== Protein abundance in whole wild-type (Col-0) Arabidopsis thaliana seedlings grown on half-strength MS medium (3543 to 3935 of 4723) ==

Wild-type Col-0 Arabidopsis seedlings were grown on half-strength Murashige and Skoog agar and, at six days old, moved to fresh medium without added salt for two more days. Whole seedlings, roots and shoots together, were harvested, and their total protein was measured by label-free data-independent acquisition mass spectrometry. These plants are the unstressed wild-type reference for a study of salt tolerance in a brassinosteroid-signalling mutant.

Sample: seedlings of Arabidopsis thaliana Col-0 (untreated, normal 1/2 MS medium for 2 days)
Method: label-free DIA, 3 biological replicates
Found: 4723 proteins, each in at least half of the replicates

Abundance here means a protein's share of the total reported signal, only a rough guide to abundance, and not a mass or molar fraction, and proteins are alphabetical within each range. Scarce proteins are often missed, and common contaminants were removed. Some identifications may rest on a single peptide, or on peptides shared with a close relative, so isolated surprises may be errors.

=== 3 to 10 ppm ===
Gene	Protein id	Name
3BETAHSD/D1	Q9FX01	3beta-hydroxysteroid-dehydrogenase/decarboxylase isoform 1
5FCL	Q8L539	5-formyltetrahydrofolate cyclo-ligase, mitochondrial
AAE1	F4HUK6	Butanoate--CoA ligase AAE1
AAK6	Q9FJI1	Adenylate kinase isoenzyme 6 homolog
ABCC14	Q9LZJ5	ABC transporter C family member 14
ABCC2	Q42093	ABC transporter C family member 2
ABCF5	Q9LV93	ABC transporter F family member 5
ABCG19	Q9M3D6	ABC transporter G family member 19
ABCG32	O81016	ABC transporter G family member 32
ABCI11	Q8LEF6	ABC transporter I family member 11, chloroplastic
ABCI17	Q9C9W0	ABC transporter I family member 17
ACBP1	Q9SM23	Acyl-CoA-binding domain-containing protein 1
ACD11	O64587	Accelerated cell death 11
ADS3	Q949X0	Palmitoyl-monogalactosyldiacylglycerol delta-7 desaturase, chloroplastic
ADT5	Q9FNJ8	Arogenate dehydratase 5, chloroplastic
AHB2	O24521	Anaerobic nitrite reductase AHB2
AHL4	Q9FHM5	AT-hook motif nuclear-localized protein 4
AIH	Q8GWW7	Agmatine deiminase
ALDH22A1	Q0WSF1	Aldehyde dehydrogenase 22A1
AMT2	Q9M6N7	Ammonium transporter 2
ARGAH1	P46637	Arginase 1, mitochondrial
ARID6	C0SUW7	AT-rich interactive domain-containing protein 6
ARL8A	Q8VY57	ADP-ribosylation factor-like protein 8a
At1g01540	Q3EDL4	Probable serine/threonine-protein kinase At1g01540
At1g03030	AT1G03030	(thale cress) hypothetical protein
At1g04350	P93824	1-aminocyclopropane-1-carboxylate oxidase homolog 6
At1g06650	Q8H1S4	1-aminocyclopropane-1-carboxylate oxidase homolog 3
At1g07080	AT1G07080	At1g07080/F10K1_15
At1g07440	P0DKI3	Tropinone reductase homolog At1g07440
At1g08160	Q8VZ13	Uncharacterized protein At1g08160
At1g10580	AT1G10580	Pre-mRNA-processing factor 17
At1g12850	AT1G12850	At1g12850/F13K23_8
At1g14060	AT1G14060	(thale cress) hypothetical protein
AT1G14130.1	AT1G14130.1	
AT1G17210.1	AT1G17210.1	
At1g19690	AT1G19690	At1g19690
At1g21630	AT1G21630	Calcium-binding EF hand family protein
At1g22280	Q9LME4	Probable protein phosphatase 2C 9
At1g22330	AT1G22330	RRM domain-containing protein
At1g24240	AT1G24240	At1g24240/F3I6_17
At1g24610	AT1G24610	(thale cress) hypothetical protein
AT1G25570.1	AT1G25570.1	
At1g28660	Q9FPE4	GDSL esterase/lipase At1g28660
At1g30440	Q9S9Q9	BTB/POZ domain-containing protein At1g30440
At1g30820	AT1G30820	CTP synthase
At1g30880	AT1G30880	Uncharacterized protein
At1g33610	AT1G33610	Uncharacterized protein
At1g35220	AT1G35220	FAM91 carboxy-terminus protein
At1g44820	AT1G44820	At1g44820
At1g47840	Q9FZG4	Hexokinase-like 1 protein
At1g48210	AT1G48210	Protein kinase superfamily protein
At1g51540	AT1G51540	At1g51540
AT1G51850.1	AT1G51850.1	
At1g52780	AT1G52780	RING-type E3 ubiquitin transferase
At1g55090	Q9C723	Glutamine-dependent NAD(+) synthetase
At1g56423	AT1G56423	Uncharacterized protein
At1g59710	AT1G59710	Actin cross-linking protein (DUF569)
At1g60070	Q9ZUI6	AP-1 complex subunit gamma-2
At1g60730	Q9ASZ9	Probable aldo-keto reductase 5
At1g64760	Q6NKW9	Glucan endo-1,3-beta-glucosidase 8
At1g66080	AT1G66080	Uncharacterized protein
At1g67680	AT1G67680	Signal recognition particle subunit SRP72
At1g67900	Q9C9V6	BTB/POZ domain-containing protein At1g67900
At1g69340	AT1G69340	(thale cress) hypothetical protein
At1g74010	AT1G74010	strictosidine synthase
At1g75210	AT1G75210	Cytosolic IMP-GMP specific 5-nucleotidase, putative
At1g77122	AT1G77122	At1g77122
At1g77670	AT1G77670	At1g77670
At1g77840	Q9S825	Probable eukaryotic translation initiation factor 5-2
At1g78010	AT1G78010	TrmE-type G domain-containing protein
At1g78460	AT1G78460	(thale cress) hypothetical protein
At1g80500	AT1G80500	Trafficking protein particle complex subunit 2
At2g05790	AT2G05790	glucan endo-1,3-beta-D-glucosidase
At2g18770	AT2G18770	Signal recognition particle receptor subunit beta
At2g27900	AT2G27900	AT2G27900 protein
At2g29900	Q9SIK7	Presenilin-like protein At2g29900
At2g31240	AT2G31240	Putative kinesin light chain
At2g34810	O64745	Berberine bridge enzyme-like 16
At2g34930	AT2G34930	Disease resistance family protein / LRR family protein
At2g44730	AT2G44730	Alcohol dehydrogenase transcription factor Myb/SANT-like family protein
At2g47060	O80719	Probable receptor-like protein kinase At2g47060
AT2S1	P15457	2S seed storage protein 1
At3g01060	AT3G01060	Lysine-tRNA ligase
At3g03320	AT3G03320	ASCH domain-containing protein
At3g03570	AT3G03570	(thale cress) hypothetical protein
AT3G06670.1	AT3G06670.1	
At3g07640	AT3G07640	(thale cress) hypothetical protein
At3g07660	AT3G07660	Flocculation protein (DUF1296)
AT3G07750.1	AT3G07750.1	
At3g11560	AT3G11560	Uncharacterized protein At3g11560
At3g15290	AT3G15290	(thale cress) hypothetical protein
At3g15710	AT3G15710	signal peptidase I
At3g18390	AT3G18390	EMB1865
At3g19340	AT3G19340	Aminopeptidase (DUF3754)
At3g20920	AT3G20920	Translocation protein SEC62
At3g21215	AT3G21215	RRM domain-containing protein
At3g21300	AT3G21300	Uncharacterized protein At3g21300
At3g28040	Q9LRT1	Probably inactive leucine-rich repeat receptor-like protein kinase At3g28040
At3g30841	AT3G30841	Metalloenzyme domain-containing protein
At3g44380	AT3G44380	Water stress and hypersensitive response domain-containing protein
At3g46220	Q9LX73	E3 UFM1-protein ligase 1 homolog
At3g49320	AT3G49320	Metal-dependent protein hydrolase
At3g51980	AT3G51980	Nucleotide exchange factor Fes1 domain-containing protein
At3g54970	AT3G54970	D-aminoacid aminotransferase-like PLP-dependent enzymes superfamily protein
At3g56120	Q93YU6	tRNA (guanine(37)-N(1))-methyltransferase 1
At3g56460	AT3G56460	Enoyl reductase (ER) domain-containing protein
AT3G57000.1	AT3G57000.1	
AT3G58110.1	AT3G58110.1	
At3g59650	AT3G59650	Large ribosomal subunit protein mL43
AT3G59820.1	AT3G59820.1	
At4g00780	AT4G00780	MATH domain-containing protein
At4g01040	AT4G01040	Chitinase domain-containing protein 1
At4g01210	AT4G01210	Uncharacterized protein AT4g01210
At4g08350	Q9STN3	Putative transcription elongation factor SPT5 homolog 1
At4g08520	Q8H1F4	Coatomer subunit zeta-3
At4g10000	AT4G10000	Thioredoxin family protein
At4g10050	AT4G10050	Protein phosphatase methylesterase 1
AT4G12290.1	AT4G12290.1	
At4g13550	AT4G13550	Uncharacterized protein At4g13550
AT4G14000.1	AT4G14000.1	
At4g16770	AT4G16770	AT4G16770 protein
AT4G17140.1	AT4G17140.1	
At4g17260	AT4G17260	L-lactate dehydrogenase
At4g22285	AT4G22285	Ubiquitin C-terminal hydrolases superfamily protein
At4g23730	AT4G23730	glucose-6-phosphate 1-epimerase
At4g23895	AT4G23895	AT4G23895 protein
At4g24340	AT4G24340	At4g24340
At4g25730	AT4G25730	Putative rRNA methyltransferase
At4g30600	AT4G30600	AT4g30600/F17I23_60
At4g31460	AT4G31460	Large ribosomal subunit protein bL28m
At4g32605	AT4G32605	AT4G32605 protein
At4g33180	AT4G33180	Alpha/beta-Hydrolases superfamily protein
At4g33480	AT4G33480	At4g33480
At4g34412	AT4G34412	At4g34412
AT4G35490.1	AT4G35490.1	
At4g36680	Q9M065	Small ribosomal subunit protein mL103 (rPPR7)
At4g36750	O23207	Probable NAD(P)H dehydrogenase (quinone) FQR1-like 2
At4g36960	AT4G36960	RRM domain-containing protein
At4g38930	AT4G38930	Ubiquitin fusion degradation UFD1 family protein
At5g10770	Q8S9J6	Aspartyl protease family protein At5g10770
At5g10800	F4KIA8	Protein RRC1-like
At5g11580	AT5G11580	Regulator of chromosome condensation (RCC1) family protein
At5g11900	AT5G11900	Translation machinery-associated protein 22
At5g13360	AT5G13360	Auxin-responsive GH3 family protein
At5g14680	AT5G14680	Adenine nucleotide alpha hydrolases-like superfamily protein
At5g22020	AT5G22020	At5g22020
AT5G22340.1	AT5G22340.1	
AT5G23200.1	AT5G23200.1	
At5g24710	AT5G24710	Uncharacterized protein At5g24710
At5g26110	AT5G26110	non-specific serine/threonine protein kinase
At5g28740	AT5G28740	Uncharacterized protein
AT5G37480.1	AT5G37480.1	
AT5G40490.1	AT5G40490.1	
At5g42220	AT5G42220	AT5g42220/K5J14_2
At5g42320	AT5G42320	Zn-dependent exopeptidases superfamily protein
At5g46420	AT5G46420	Uncharacterized protein At5g46420
At5g48790	AT5G48790	LOW PSII ACCUMULATION protein (DUF1995)
AT5G51410.1	AT5G51410.1	
At5g54750	AT5G54750	Trafficking protein particle complex subunit
At5g56900	Q84WU9	Zinc finger CCCH domain-containing protein 64
At5g61320	AT5G61320	Cytochrome P450 89A2-like
At5g61450	AT5G61450	P-loop containing nucleoside triphosphate hydrolases superfamily protein
At5g65205	AT5G65205	AT5g10050/T31P16_40
At5g65490	Q9LSM5	Protein ecdysoneless homolog
AT5G65760.1	AT5G65760.1	
At5g65925	AT5G65925	Uncharacterized protein
At5g67220	AT5G67220	tRNA-dihydrouridine(16/17) synthase [NAD(P)(+)]
ATO	Q9FG01	Splicing factor SF3a60 homolog
BAM1	Q9LIR6	Beta-amylase 1, chloroplastic
BCAT6	Q9LPM9	Branched-chain-amino-acid aminotransferase 6
BETAA-AD	Q9LDK9	Beta-adaptin-like protein A
BETAC-AD	O81742	Beta-adaptin-like protein C
BGAL3	Q9SCV9	Beta-galactosidase 3
BON2	Q5S1W2	Protein BONZAI 2
BRM	Q6EVK6	ATP-dependent helicase BRM
BRR2C	Q9FNQ1	DExH-box ATP-dependent RNA helicase DExH14
CAND1	Q8L5Y6	Cullin-associated NEDD8-dissociated protein 1
CASP	Q9LS42	Protein CASP
CBP60B	Q9FKL6	Calmodulin-binding protein 60 B
CBSX6	Q8GZA4	CBS domain-containing protein CBSX6
CDC25	Q8GY31	Dual specificity phosphatase Cdc25
CDC73	Q9LJ87	Protein CDC73 homolog
CDKF-1	O80345	Cyclin-dependent kinase F-1
CHR11	Q8RWY3	ISWI chromatin-remodeling complex ATPase CHR11
CHY1	Q9LKJ1	3-hydroxyisobutyryl-CoA hydrolase 1
CKS1	O23249	Cyclin-dependent kinases regulatory subunit 1
COG1	Q9FFF3	Conserved oligomeric Golgi complex subunit 1
COG3	F4HQ84	Conserved oligomeric Golgi complex subunit 3
COQ3	O49354	Ubiquinone biosynthesis O-methyltransferase, mitochondrial
COX6A	Q9T070	Cytochrome c oxidase subunit 6a, mitochondrial
CPK11	Q39016	Calcium-dependent protein kinase 11
CPK8	Q42438	Calcium-dependent protein kinase 8
CPLS1	Q9SX29	ATP-dependent Clp protease adapter protein CLPS1, chloroplastic
CPRD49	Q9SRM5	GDSL esterase/lipase CPRD49
CPSF100	Q9LKF9	Cleavage and polyadenylation specificity factor subunit 2
CPSF160	Q9FGR0	Cleavage and polyadenylation specificity factor subunit 1
CRK4	Q9LZU4	Cysteine-rich receptor-like protein kinase 4
CRP1	Q8L844	Pentatricopeptide repeat-containing protein At5g42310, chloroplastic
CRWN3	Q9CA42	Protein CROWDED NUCLEI 3
CSD2	O78310	Superoxide dismutase [Cu-Zn] 2, chloroplastic
CSE	Q9C942	Caffeoylshikimate esterase
CSI1	F4IIM1	Protein CELLULOSE SYNTHASE INTERACTIVE 1
CSLE1	Q8VZK9	Cellulose synthase-like protein E1
CSP4	Q38896	Cold shock domain-containing protein 4
CSY3	Q9SJH7	Citrate synthase 3, peroxisomal
CuAOalpha3	F4IAX1	Amine oxidase [copper-containing] alpha 3, peroxisomal
CUL4	Q8LGH4	Cullin-4
CXE18	Q9LT10	Probable carboxylesterase 18
CYP71A22	Q9STL1	Cytochrome P450 71A22
CYP71B12	Q9ZU07	Cytochrome P450 71B12
DABB1	Q9SYD8	Stress-response A/B barrel domain-containing protein DABB1
DAPB3	Q9FJ82	Dihydrodipicolinate reductase-like protein CRR1, chloroplastic
DEGP1	O22609	Protease Do-like 1, chloroplastic
DEX1	F4IYM4	Protein DEFECTIVE IN EXINE FORMATION 1
DHS	Q9FI94	Deoxyhypusine synthase
DIR13	Q9T017	Dirigent protein 13
DPMS1	Q9LM93	Dolichol-phosphate mannosyltransferase subunit 1
DRT100	Q00874	DNA damage-repair/toleration protein DRT100
EDA30	F4J2C8	Protein EMBRYO SAC DEVELOPMENT ARREST 30
EHD1	Q94CF0	EH domain-containing protein 1
EIF4G	Q76E23	Eukaryotic translation initiation factor 4G
EXPA6	Q38865	Expansin-A6
FMOGS-OX5	A8MRX0	Flavin-containing monooxygenase FMO GS-OX5
FTCD-L	Q9SKT4	Formiminotransferase cyclodeaminase-like protein
GAMMA-ADR	Q84K16	AP-1 complex subunit gamma-1
GAPCP1	Q9SAJ6	Glyceraldehyde-3-phosphate dehydrogenase GAPCP1, chloroplastic
GAUT4	Q93ZX7	Probable galacturonosyltransferase 4
GAUT8	Q9LSG3	Galacturonosyltransferase 8
GC5	Q0WVL7	Golgin candidate 5
GCD1	Q9LVA9	Small ribosomal subunit protein mS75
GET3C	Q5XF80	ATPase GET3C
GGH3	Q9ZV85	Probable gamma-glutamyl hydrolase 3
GLY1	Q949Q0	Glycerol-3-phosphate dehydrogenase [NAD(+)] 2, chloroplastic
GN	Q42510	ARF guanine-nucleotide exchange factor GNOM
GNTI	Q9XGM8	Alpha-1,3-mannosyl-glycoprotein 2-beta-N-acetylglucosaminyltransferase
GRV2	F4IVL6	DnaJ homolog subfamily C GRV2
GRXS17	Q9ZPH2	Monothiol glutaredoxin-S17
GSTT1	Q9ZRT5	Glutathione S-transferase T1
GSTU25	Q9SHH7	Glutathione S-transferase U25
HDA5	Q8RX28	Histone deacetylase 5
HHT1	Q94CD1	Omega-hydroxypalmitate O-feruloyl transferase
HLB1	Q9FHY8	Protein HLB1
HOS15	Q9FN19	WD40 repeat-containing protein HOS15
HPAT1	Q8W4E6	Hydroxyproline O-arabinosyltransferase 1
HSP70-8	Q9SKY8	Heat shock 70 kDa protein 8
HXK2	P93834	Hexokinase-2
INVA	Q9FXA8	Alkaline/neutral invertase A, mitochondrial
INVE	Q9FK88	Alkaline/neutral invertase E, chloroplastic
IPS1	P42801	Inositol-3-phosphate synthase isozyme 1
IPS3	Q9LX12	Probable inositol 3-phosphate synthase isozyme 3
JAL9	F4IB95	Jacalin-related lectin 9
JMJ22	Q67XX3	Arginine-specific demethylase JMJ22
KIN10	Q38997	SNF1-related protein kinase catalytic subunit alpha KIN10
KIN11	P92958	SNF1-related protein kinase catalytic subunit alpha KIN11
LACS3	Q9C7W4	Long chain acyl-CoA synthetase 3
LCB1	Q94IB8	Long chain base biosynthesis protein 1
LCV2	Q9C8C1	Protein LIKE COV 2
LPA3	Q8H0W0	Protein LPA3
LPEAT1	Q8L7R3	Lysophospholipid acyltransferase LPEAT1
LSF1	F4J117	Phosphoglucan phosphatase LSF1, chloroplastic
LYK3	F4IB81	LysM domain receptor-like kinase 3
MAD1	Q9LTY1	Mitotic spindle checkpoint protein MAD1
MAP65-6	Q9SIS3	65-kDa microtubule-associated protein 6
MBD2	Q8LA53	Methyl-CpG-binding domain-containing protein 2
MEB1	Q8W4P8	Membrane protein of ER body 1
MED11	Q6ID77	Mediator of RNA polymerase II transcription subunit 11
Mge2	Q8LB47	GrpE protein homolog 2, mitochondrial
MNS1	Q9C512	Mannosyl-oligosaccharide 1,2-alpha-mannosidase MNS1
MNS2	Q8H116	Mannosyl-oligosaccharide 1,2-alpha-mannosidase MNS2
MOB1B	Q8GYX0	MOB kinase activator-like 1B
MOCS3	Q9ZNW0	Adenylyltransferase and sulfurtransferase MOCS3
MORF5	Q9C7Y2	Multiple organellar RNA editing factor 5, chloroplastic/mitochondrial
MSI2	O22468	WD-40 repeat-containing protein MSI2
MTERF5	F4JVI3	Transcription termination factor MTERF5, chloroplastic
MTV1	Q9C5H4	Protein MODIFIED TRANSPORT TO THE VACUOLE 1
MVD2	F4JCU3	Diphosphomevalonate decarboxylase MVD2, peroxisomal
NAA25	F4KEY9	N-terminal acetyltransferase B complex auxiliary subunit NAA25
NAGS1	Q84JF4	Probable amino-acid acetyltransferase NAGS1, chloroplastic
NDB1	Q1JPL4	External alternative NAD(P)H-ubiquinone oxidoreductase B1, mitochondrial
ndhA	Q37165	NAD(P)H-quinone oxidoreductase subunit 1, chloroplastic
NEDD1	B3H5K9	Protein NEDD1
NFYC1	Q9SMP0	Nuclear transcription factor Y subunit C-1
NFYC9	Q8L4B2	Nuclear transcription factor Y subunit C-9
NOP2B	Q8VYM6	26S rRNA (cytosine-C(5))-methyltransferase NOP2B
NOP2C	Q84MA1	rRNA (cytosine-C(5))-methyltransferase NOP2C
NPR5	Q9ZVC2	Regulatory protein NPR5
NRPB1	P18616	DNA-directed RNA polymerase II subunit RPB1
NRPB2	P38420	DNA-directed RNA polymerase II subunit 2
NUP93A	O22224	Nuclear pore complex protein NUP93A
NUP96	Q8LLD0	Nuclear pore complex protein NUP96
OBAP2A	Q941A4	Oil body-associated protein 2A
OSCA1	Q9XEA1	Hyperosmolality-gated Ca2+ permeable channel 1.1
OVA7	Q8RWT8	Serine--tRNA ligase, chloroplastic/mitochondrial
PAP10	Q8W4F1	Probable plastid-lipid-associated protein 10, chloroplastic
PCMP-H66	Q9ZQE5	Pentatricopeptide repeat-containing protein At2g15690, mitochondrial
PECT1	Q9ZVI9	Ethanolamine-phosphate cytidylyltransferase
PER21	Q42580	Peroxidase 21
PEX14	Q9FXT6	Peroxisomal membrane protein PEX14
PEX22	Q9LSX7	Peroxisome biogenesis protein 22
PFD3	P57741	Prefoldin subunit 3
PGM	Q8GY96	Phosphoglycerate mutase-like protein
PGR3	Q9SZ52	Pentatricopeptide repeat-containing protein At4g31850, chloroplastic
PGRL1B	Q8GYC7	PGR5-like protein 1B, chloroplastic
PHL8	F4I274	Myb family transcription factor PHL8
PILS3	Q9C9K5	Protein PIN-LIKES 3
PIR	Q5S2C3	Protein PIR
PLDDELTA	Q9C5Y0	Phospholipase D delta
PLDGAMMA1	Q9T053	Phospholipase D gamma 1
PLR3	O65679	Probable pinoresinol-lariciresinol reductase 3
PME1	Q43867	Pectinesterase 1
PME17	O22149	Probable pectinesterase/pectinesterase inhibitor 17
PME25	Q94CB1	Probable pectinesterase/pectinesterase inhibitor 25
PME61	Q9FK05	Probable pectinesterase/pectinesterase inhibitor 61
PMRT15	Q8GWT4	Protein arginine N-methyltransferase 1.5
PP2AB2	Q39247	Serine/threonine protein phosphatase 2A 55 kDa regulatory subunit B beta isoform
PPC1	Q9MAH0	Phosphoenolpyruvate carboxylase 1
PPCS1	Q8GXR5	Phosphopantothenate--cysteine ligase 1
PPH1	P49599	Protein phosphatase 2C 57
PRA1B2	Q9SIY7	PRA1 family protein B2
PRL1	Q42384	Protein pleiotropic regulatory locus 1
PRMT11	Q9SU94	Protein arginine N-methyltransferase 1.1
PRORP1	Q66GI4	Proteinaceous RNase P 1, chloroplastic/mitochondrial
PUX1	Q9LK22	Plant UBX domain-containing protein 1
PUX2	Q9ZU93	Plant UBX domain-containing protein 2
PUX3	Q9SUG6	Plant UBX domain-containing protein 3
PYRD	P32746	Dihydroorotate dehydrogenase (quinone), mitochondrial
PYRR	Q9STY4	Riboflavin biosynthesis protein PYRR, chloroplastic
RAD23D	Q84L30	Ubiquitin receptor RAD23d
RAD52-2	Q9FIJ4	DNA repair RAD52-like protein 2, chloroplastic
RBOHD	Q9FIJ0	Respiratory burst oxidase homolog protein D
RBP47C	Q9SX79	Polyadenylate-binding protein RBP47C
RH30	Q8W4R3	DEAD-box ATP-dependent RNA helicase 30
RH51	Q9LIH9	DEAD-box ATP-dependent RNA helicase 51
RH55	Q9FVV4	DEAD-box ATP-dependent RNA helicase 55
RH9	Q9LUW6	DEAD-box ATP-dependent RNA helicase 9, mitochondrial
RLP51	Q9SN38	Receptor-like protein 51
RLP54	F4KHA2	Receptor-like protein 54
RNR1	Q9SJ20	Ribonucleoside-diphosphate reductase large subunit
RNS1	P42813	Ribonuclease 1
RNU1	Q42404	U1 small nuclear ribonucleoprotein 70 kDa
RPA3A	Q9LXK1	Replication protein A 14 kDa subunit A
RPL18B	P42791	Large ribosomal subunit protein eL18y
RPS15AE	Q9M0E0	Small ribosomal subunit protein uS8my
RRP45B	Q9M209	Exosome complex component RRP45B
RTNLB5	O82352	Reticulon-like protein B5
RUS6	Q93YU2	Protein root UVB sensitive 6
RZ1C	Q8RWN5	Glycine-rich RNA-binding protein RZ1C
SBT3.13	Q8GUK4	Subtilisin-like protease SBT3.13
SCD1	Q8RXA7	DENN domain and WD repeat-containing protein SCD1
SDF2	Q93ZE8	Stromal cell-derived factor 2-like protein
SDR4	F4J2Z7	Short-chain dehydrogenase reductase 4
SEC13A	Q9SRI1	Protein transport protein SEC13 homolog A
SEC23E	Q9LUG1	Protein transport protein SEC23 E
SEC5A	Q8S3U9	Exocyst complex component SEC5A
SECA2	D8WUA4	Protein translocase subunit SECA2, chloroplastic
SERK2	Q9XIC7	Somatic embryogenesis receptor kinase 2
SNX2B	B9DFS6	Sorting nexin 2B
SPK1	Q8SAB7	Guanine nucleotide exchange factor SPIKE 1
SPS3	Q5HZ00	Solanesyl diphosphate synthase 3, chloroplastic/mitochondrial
SRP19	Q943Z6	Signal recognition particle 19 kDa protein
SSL3	Q8VWF6	Protein STRICTOSIDINE SYNTHASE-LIKE 3
SSRP1	Q05153	FACT complex subunit SSRP1
STT3A	Q93ZY3	Dolichyl-diphosphooligosaccharide--protein glycosyltransferase subunit STT3A
SUC2	Q39231	Sucrose transport protein SUC2
SUS4	Q9LXL5	Sucrose synthase 4
TBL37	O22960	Protein trichome birefringence-like 37
TGD4	Q9M903	Protein TRIGALACTOSYLDIACYLGLYCEROL 4, chloroplastic
TIC	Q94KE2	Protein TIME FOR COFFEE
TMK1	P43298	Receptor protein kinase TMK1
TOL6	O80910	TOM1-like protein 6
TPC1	Q94KI8	Two pore calcium channel protein 1
TRZ3	Q8VYS2	tRNase Z TRZ3, mitochondrial
TTM1	Q9C9B9	Inorganic pyrophosphatase TTM1
TYRAAT2	Q9LMR3	Arogenate dehydrogenase 2, chloroplastic
UBC14	P42747	Ubiquitin-conjugating enzyme E2 14
UGT71C4	Q9LML6	Flavonol 3-O-glucosyltransferase UGT71C4
UGT71D2	O82385	UDP-glycosyltransferase 71D2
UGT80A2	Q9M8Z7	Sterol 3-beta-glucosyltransferase UGT80A2
URE	Q9SR52	Urease
VAMP721	Q9ZTW3	Vesicle-associated membrane protein 721
VCR	Q9LTT9	Varicose-related protein
VPS26B	Q9T091	Vacuolar protein sorting-associated protein 26B
VPS33	Q94KJ7	Vacuolar protein-sorting-associated protein 33 homolog
VPS52	Q94KD3	Vacuolar protein sorting-associated protein 52 A
VTE4	Q9ZSK1	Tocopherol O-methyltransferase, chloroplastic
WLIM1	Q94JX5	LIM domain-containing protein WLIM1
XTH18	Q9M0D2	Probable xyloglucan endotransglucosylase/hydrolase protein 18
XTH32	Q9SJL9	Probable xyloglucan endotransglucosylase/hydrolase protein 32
XTH9	Q8LDW9	Xyloglucan endotransglucosylase/hydrolase protein 9
YAO	Q9M0V4	U3 snoRNP-associated protein-like YAO
ZEU1	Q0WW55	Thymidylate kinase
ZHD9	Q9LHF0	Zinc-finger homeodomain protein 9
ZIP2	Q9LTH9	Zinc transporter 2